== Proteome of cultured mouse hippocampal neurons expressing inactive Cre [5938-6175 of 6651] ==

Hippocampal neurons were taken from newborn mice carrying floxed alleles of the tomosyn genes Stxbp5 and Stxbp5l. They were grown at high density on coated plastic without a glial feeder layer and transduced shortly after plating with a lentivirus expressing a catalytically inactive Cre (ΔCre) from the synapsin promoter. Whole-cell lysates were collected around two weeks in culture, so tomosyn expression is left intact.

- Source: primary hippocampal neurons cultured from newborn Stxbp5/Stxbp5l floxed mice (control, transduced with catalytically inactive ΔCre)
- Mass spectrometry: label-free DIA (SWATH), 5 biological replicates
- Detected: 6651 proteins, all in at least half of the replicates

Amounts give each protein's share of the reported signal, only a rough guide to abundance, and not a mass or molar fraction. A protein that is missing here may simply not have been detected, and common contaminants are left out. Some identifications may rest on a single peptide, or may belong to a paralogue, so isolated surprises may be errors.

Gene	Share (ppm)	Seen in
Akap8l	10	5/5
Men1	10	5/5
Slc35f1	10	5/5
Armcx4	10	5/5
Mfsd6	10	5/5
Dolk	10	5/5
Osbpl10	10	5/5
Renbp	10	5/5
Slc4a3	10	5/5
Gnptg	10	4/5
Ift56	10	5/5
Trim35	10	5/5
Plppr2	10	4/5
Prmt2	10	4/5
Fkbpl	10	5/5
Iigp1	10	5/5
Pus1	10	5/5
Adcyap1r1	10	5/5
Zdhhc14	10	5/5
Wnt5a	10	5/5
Timp2	10	5/5
Map3k10	10	5/5
Slc30a5	10	5/5
Sema4g	10	5/5
Zzef1	10	5/5
Slc35f6	10	5/5
Gpc3	10	4/5
Sema3e	10	5/5
Fam8a1	10	5/5
Gtf2e2	10	5/5
Cdk2	10	5/5
Hcn3	10	5/5
Klc3	10	5/5
Atg12	10	5/5
Rmnd1	10	5/5
Wsb2	10	5/5
Nat2	10	5/5
Edrf1	10	5/5
Lpl	10	5/5
Chrdl1	10	5/5
Prkd3	10	5/5
Ints5	10	5/5
Mnat1	10	5/5
Nt5c1a	10	5/5
Ifi35	10	5/5
Atg9a	10	5/5
Rtn2	10	5/5
Pip5k1a	10	5/5
Bace2	10	5/5
Brd1	10	5/5
Nmnat2	9.9	5/5
Brix1	9.9	5/5
Slc66a3	9.9	5/5
Notch2	9.9	5/5
Lsm11	9.9	5/5
Mon1a	9.9	5/5
Celsr2	9.9	4/5
Tyw3	9.9	5/5
Slc7a6os	9.9	5/5
Slc41a1	9.9	5/5
Ndp	9.9	5/5
Pak6	9.8	5/5
Rai14	9.8	5/5
Ctr9	9.8	5/5
Lrrc8d	9.8	5/5
Pcolce	9.8	3/5
Spry4	9.8	5/5
Zfyve9	9.8	5/5
Ogfod3	9.8	5/5
Arhgef10l	9.8	5/5
Pex13	9.8	5/5
Cplx2	9.7	5/5
Snx25	9.7	5/5
Med15	9.7	5/5
Rad50	9.7	5/5
Icoslg	9.7	5/5
Mapkapk2	9.7	5/5
Pno1	9.7	5/5
Ano8	9.7	5/5
Sh3rf3	9.7	5/5
Ddx47	9.7	5/5
Abhd17b	9.7	5/5
Pold2	9.7	5/5
Brd2	9.7	5/5
Gosr1	9.7	4/5
Kank1	9.7	5/5
Magee2	9.6	5/5
Lrrfip2	9.6	5/5
Klhl3	9.6	5/5
Fmn2	9.6	5/5
Phf20l1	9.6	4/5
Fnbp4	9.6	5/5
Zdhhc21	9.6	5/5
Arhgef25	9.6	4/5
Utp14a	9.6	3/5
Cit	9.6	5/5
Cnot6l	9.6	5/5
Cradd	9.6	5/5
Col4a1	9.6	4/5
Lias	9.5	5/5
Dnaaf9	9.5	5/5
Ryr2	9.5	5/5
Fbxo11	9.5	4/5
Ccdc50	9.5	5/5
Epb41l5	9.5	5/5
Atxn1l	9.5	5/5
Bcl11a	9.4	5/5
Fgfr2	9.4	5/5
Hook1	9.4	5/5
Tha1	9.4	5/5
Slc25a24	9.4	4/5
MGI:1919494	9.4	5/5
Rhoj	9.4	5/5
Kifc3	9.3	5/5
Snupn	9.3	5/5
Snrpf	9.3	5/5
Mrgpre	9.3	5/5
Atrnl1	9.3	5/5
Fam135a/Fam135b	9.3	5/5
Kcnc1	9.2	3/5
Smap	9.2	5/5
Xirp2	9.2	4/5
Fibcd1	9.2	4/5
Stxbp2	9.2	5/5
Ift20	9.2	4/5
Ankrd52	9.2	5/5
Pigg	9.2	5/5
Slc48a1	9.1	5/5
Ifit1	9.1	5/5
Inmt	9.1	3/5
Dlg5	9.1	5/5
Rnf130	9.1	5/5
Pkp2	9.1	5/5
Dhx16	9.1	5/5
Fam210b	9.1	5/5
Lig1	9.1	5/5
Nelfe	9.1	5/5
Nf2	9.1	5/5
Chtop	9.1	5/5
Golim4	9.1	5/5
Fchsd1	9.1	5/5
Traf7	9.1	5/5
Trim13	9	4/5
Abcd4	9	5/5
Slitrk4	9	5/5
Ankhd1	9	5/5
Sap130	9	5/5
Nrip3	9	5/5
Ephb6	9	5/5
Ddx54	9	5/5
Cyp7b1	9	5/5
Scaf11	9	5/5
Rtf2	9	5/5
Pnpla7	9	5/5
Plekhm2	9	5/5
Tdrp	9	5/5
Dennd6a	9	3/5
Trim24	8.9	5/5
S100a1	8.9	5/5
Dstyk	8.9	5/5
Fam107b	8.9	3/5
Pus10	8.9	5/5
Ddr2	8.9	4/5
Ntpcr	8.9	5/5
Lamp5	8.9	5/5
Mindy3	8.9	5/5
Lzts1	8.9	4/5
Ghdc	8.9	5/5
C1qtnf6	8.9	5/5
Yeats4	8.9	5/5
Exd2	8.9	5/5
D17h6s53e	8.9	5/5
Lipt1	8.8	5/5
Col3a1	8.8	4/5
Scyl3	8.8	5/5
Tbr1	8.8	5/5
Tmem147	8.8	5/5
Pik3ip1	8.8	5/5
Pex10	8.8	5/5
Pigo	8.8	5/5
Gab2	8.8	5/5
Depdc5	8.8	5/5
Sin3b	8.8	5/5
Trmt1l	8.8	5/5
Pm20d2	8.8	5/5
Ifit3	8.7	5/5
B3galnt1	8.7	5/5
Hpf1	8.7	5/5
Mfap1a/Mfap1b	8.7	5/5
Kdm2a	8.7	5/5
Nfyb	8.7	4/5
Tspyl5	8.7	5/5
Pdgfrb	8.6	5/5
Mre11	8.6	5/5
Mcam	8.6	5/5
Ppp2r2c	8.6	5/5
Pik3c2a	8.6	5/5
Cox7a2	8.6	4/5
Ppp1r16a	8.6	5/5
Igf2bp1	8.6	5/5
Prcc	8.6	5/5
Mbnl2/Mbnl1	8.6	5/5
Kctd7	8.6	5/5
Wtap	8.6	5/5
Pcdhga5	8.6	5/5
Stk11ip	8.6	5/5
Hif1an	8.5	5/5
St3gal5	8.5	3/5
Ctsh	8.5	5/5
Slc36a1	8.5	5/5
Phospho1	8.5	5/5
Ints14	8.5	5/5
Adcy6	8.5	5/5
Gpr37	8.5	5/5
Lipe	8.5	5/5
Slc25a32	8.5	5/5
Tenm3	8.5	5/5
Pacc1	8.5	3/5
Fam131b	8.4	5/5
Cryzl2	8.4	5/5
Aldh16a1	8.4	5/5
Spats2l	8.4	5/5
Tspan4	8.4	3/5
Prkd2	8.4	4/5
Polr3c	8.4	4/5
Ppip5k2	8.4	5/5
Syt2	8.4	4/5
Cox6a1	8.4	4/5
Arfrp1	8.3	5/5
Yy1	8.3	5/5
Prpf40b	8.3	5/5
Abhd13	8.3	3/5
Dipk1b	8.3	5/5
Dgat1	8.3	5/5
B4galt7	8.3	5/5
Polg2	8.3	5/5
Apod	8.3	5/5
Ndufab1	8.3	5/5